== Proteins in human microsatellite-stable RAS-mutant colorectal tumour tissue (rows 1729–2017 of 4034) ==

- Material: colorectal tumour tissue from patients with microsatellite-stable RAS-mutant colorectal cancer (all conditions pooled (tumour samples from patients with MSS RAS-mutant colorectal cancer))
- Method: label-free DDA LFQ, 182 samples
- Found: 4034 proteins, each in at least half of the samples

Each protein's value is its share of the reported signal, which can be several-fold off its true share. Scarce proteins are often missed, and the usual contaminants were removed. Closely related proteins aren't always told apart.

Rank	Gene	Share (ppm)	Detected in
1729	ITPA	48	182/182
1730	AP1M2	48	175/182
1731	CROCC	48	178/182
1732	USP10	48	180/182
1733	DPEP1	47	162/182
1734	AGK	47	179/182
1735	HLA-C	47	175/182
1736	AFDN	47	176/182
1737	MAVS	47	181/182
1738	HAGH	47	179/182
1739	RPIA	47	177/182
1740	ATP2B4	47	182/182
1741	SDF2L1	47	175/182
1742	C1S	47	181/182
1743	ACSL1	47	178/182
1744	PUS1	47	181/182
1745	TMEM63A	47	166/182
1746	SH3GL1	47	181/182
1747	M6PR	47	182/182
1748	COL4A2	47	177/182
1749	HEPH	47	180/182
1750	AP3D1	46	179/182
1751	PAPSS1	46	181/182
1752	SMS	46	181/182
1753	NT5C3A	46	178/182
1754	UQCRH	46	178/182
1755	PABPC4	46	180/182
1756	ILVBL	46	175/182
1757	VWA5A	46	180/182
1758	TIMP1	46	175/182
1759	CCDC158	46	167/182
1760	IGKV4-1	46	180/182
1761	CTPS2	46	181/182
1762	PSMD9	46	182/182
1763	GSTM3	46	180/182
1764	SGPL1	46	178/182
1765	AKR1B10	46	172/182
1766	GALNT7	46	180/182
1767	RBM12	46	179/182
1768	MRPS22	46	180/182
1769	AGO2	46	181/182
1770	VAMP3	46	180/182
1771	BLMH	45	179/182
1772	CYP2S1	45	178/182
1773	PYCR2	45	180/182
1774	TUBB2B	45	177/182
1775	SMU1	45	175/182
1776	PSMB10	45	178/182
1777	PCYT1A	45	181/182
1778	DTYMK	45	182/182
1779	NT5C2	45	176/182
1780	PGM5	45	172/182
1781	TBL2	45	181/182
1782	DUSP3	45	176/182
1783	MACROD1	45	170/182
1784	FTL	45	159/182
1785	PTCD3	45	178/182
1786	CD46	45	181/182
1787	SEPHS1	45	179/182
1788	RAB8A	45	182/182
1789	MRPL39	45	177/182
1790	RPA3	45	179/182
1791	GALK1	45	181/182
1792	GOLGA3	45	181/182
1793	PRPF40A	45	179/182
1794	SNRPC	44	169/182
1795	CHMP4A	44	177/182
1796	EEF1E1	44	181/182
1797	ABI1	44	179/182
1798	PCOLCE	44	172/182
1799	CISD2	44	181/182
1800	HNMT	44	181/182
1801	ME1	44	172/182
1802	PSMB6	44	180/182
1803	DPM1	44	172/182
1804	NIF3L1	44	175/182
1805	OCIAD1	44	177/182
1806	CD47	44	174/182
1807	COPS3	44	176/182
1808	PGM3	44	182/182
1809	PNPO	44	176/182
1810	BPI	44	173/182
1811	TBXAS1	43	179/182
1812	MTREX	43	171/182
1813	UBA3	43	181/182
1814	EPHX2	43	173/182
1815	TAX1BP3	43	176/182
1816	CNOT1	43	178/182
1817	SEC11C	43	176/182
1818	RTN1	43	116/182
1819	ADRM1	43	181/182
1820	MTHFD1L	43	172/182
1821	CTBP1	42	179/182
1822	PLOD1	42	179/182
1823	NDUFA12	42	177/182
1824	S100A12	42	173/182
1825	PITPNA	42	181/182
1826	RAE1	42	177/182
1827	GPX4	42	181/182
1828	PLXNB2	42	178/182
1829	ANP32E	42	169/182
1830	DNAJA3	42	177/182
1831	FLOT2	42	176/182
1832	MRPL3	42	177/182
1833	SH3GLB2	42	182/182
1834	PFDN6	42	179/182
1835	CTSH	42	172/182
1836	TMED4	42	176/182
1837	ARL3	42	181/182
1838	NAA10	42	181/182
1839	U2SURP	42	180/182
1840	SCRN1	42	178/182
1841	SNX12	42	181/182
1842	NDUFA11	42	173/182
1843	NPLOC4	41	180/182
1844	PRKAG1	41	181/182
1845	RBM47	41	180/182
1846	NAA50	41	181/182
1847	NFKB1	41	182/182
1848	LIN7C	41	182/182
1849	RAC2	41	177/182
1850	EMD	41	180/182
1851	GNAQ	41	180/182
1852	BASP1	41	171/182
1853	IFI30	41	175/182
1854	MARCKSL1	41	176/182
1855	UQCR10	41	178/182
1856	C5	41	177/182
1857	VPS13C	41	181/182
1858	APOA2	41	179/182
1859	MCAM	41	177/182
1860	NDUFB8	41	175/182
1861	NRAS	41	180/182
1862	ARL1	41	181/182
1863	PPCS	41	182/182
1864	TGFB1I1	40	170/182
1865	ACSF2	40	168/182
1866	IGF2BP2	40	174/182
1867	NUP98	40	171/182
1868	CUL1	40	181/182
1869	CIAPIN1	40	182/182
1870	TMEM33	40	181/182
1871	PADI4	40	169/182
1872	CSRP2	40	177/182
1873	NDUFS7	40	177/182
1874	ALDH5A1	40	175/182
1875	COPS6	40	177/182
1876	KGD4	40	179/182
1877	NUP155	40	177/182
1878	CUTA	40	170/182
1879	NIT1	40	181/182
1880	KIF13B	40	177/182
1881	MYBBP1A	40	178/182
1882	CST3	40	175/182
1883	MRPS9	40	180/182
1884	METAP2	40	179/182
1885	NDUFB5	40	171/182
1886	SDCBP	40	180/182
1887	LXN	39	178/182
1888	PDGFRB	39	159/182
1889	TSPO	39	173/182
1890	GAR1	39	176/182
1891	BIN1	39	178/182
1892	WASHC5	39	177/182
1893	GPS1	39	182/182
1894	TP53I3	39	179/182
1895	MAP2K2	39	180/182
1896	MRPL13	39	176/182
1897	JPT2	39	171/182
1898	RHOC	39	156/182
1899	LYPLA2	39	171/182
1900	HNRNPLL	39	177/182
1901	SLC1A5	39	166/182
1902	SCRIB	39	174/182
1903	PAK1	39	180/182
1904	PIP4K2C	39	175/182
1905	ETFDH	39	179/182
1906	CYBB	39	175/182
1907	GNAI3	39	179/182
1908	SGTA	39	180/182
1909	FTH1	39	178/182
1910	FAH	39	178/182
1911	PKP2	39	177/182
1912	RANBP3	39	179/182
1913	LANCL1	39	179/182
1914	TMEM214	38	179/182
1915	RAVER1	38	178/182
1916	LSM3	38	182/182
1917	RCN3	38	171/182
1918	XPO7	38	179/182
1919	BAG6	38	178/182
1920	GNA13	38	178/182
1921	SNAP23	38	175/182
1922	AIP	38	180/182
1923	LYN	38	176/182
1924	ERAP2	38	160/182
1925	RALA	38	179/182
1926	HMGA1	38	176/182
1927	MRPL19	38	176/182
1928	HPCAL1	38	178/182
1929	PLCB3	38	182/182
1930	SRSF5	38	181/182
1931	TRNT1	38	182/182
1932	BAIAP2L1	38	179/182
1933	MMP9	38	170/182
1934	MSH2	38	177/182
1935	GNS	38	180/182
1936	TRIP10	38	179/182
1937	GPD1L	38	180/182
1938	APOD	38	181/182
1939	MSI2	38	175/182
1940	PRPF4	37	174/182
1941	TUBB3	37	168/182
1942	STARD10	37	178/182
1943	ZNF207	37	178/182
1944	CASP3	37	180/182
1945	THOP1	37	181/182
1946	NOP2	37	176/182
1947	SH3BGRL2	37	180/182
1948	RBBP4	37	174/182
1949	PLGRKT	37	166/182
1950	LACTB	37	181/182
1951	SEC24D	37	178/182
1952	ATOX1	37	174/182
1953	LARS2	37	177/182
1954	ATG3	37	180/182
1955	REXO2	37	181/182
1956	NLN	37	175/182
1957	COA3	37	178/182
1958	RAP1A	37	178/182
1959	CLEC3B	37	172/182
1960	COASY	36	180/182
1961	BROX	36	180/182
1962	ADCK1	36	137/182
1963	GLYR1	36	174/182
1964	LPCAT2	36	175/182
1965	ADH1C	36	144/182
1966	MGST2	36	175/182
1967	LSM6	36	181/182
1968	CARS2	36	172/182
1969	SARS2	36	175/182
1970	UTP15	36	135/182
1971	MRPS7	36	177/182
1972	SNRPB2	36	180/182
1973	ECI2	36	173/182
1974	MGST1	36	163/182
1975	MAPK13	36	180/182
1976	SNRPE	36	165/182
1977	CSNK2A2	36	175/182
1978	NT5DC1	36	170/182
1979	TRIM2	36	171/182
1980	DERA	35	180/182
1981	GIPC1	35	177/182
1982	UBTF	35	177/182
1983	CLUH	35	175/182
1984	TATDN1	35	177/182
1985	CYB5R1	35	178/182
1986	IRF2BP2	35	174/182
1987	SRRM1	35	178/182
1988	NUP205	35	181/182
1989	NOLC1	35	173/182
1990	EPB41L1	35	171/182
1991	MAGT1	35	175/182
1992	SORBS1	35	174/182
1993	TOM1	35	179/182
1994	IGHV3-7	35	170/182
1995	MIA3	35	171/182
1996	PFDN1	35	180/182
1997	DPP7	35	178/182
1998	NDUFB4	35	176/182
1999	F11R	35	179/182
2000	EMC1	35	181/182
2001	COPS5	35	181/182
2002	ARFGAP2	35	180/182
2003	LRG1	34	178/182
2004	RALB	34	181/182
2005	SYNGR2	34	175/182
2006	SLC25A10	34	176/182
2007	SYNPO2	34	172/182
2008	PEA15	34	178/182
2009	OAS3	34	177/182
2010	LY75	34	173/182
2011	NDUFB3	34	181/182
2012	PPP5C	34	180/182
2013	PSIP1	34	179/182
2014	MRPL49	34	177/182
2015	MPI	34	174/182
2016	LSM8	34	180/182
2017	PIN4	34	176/182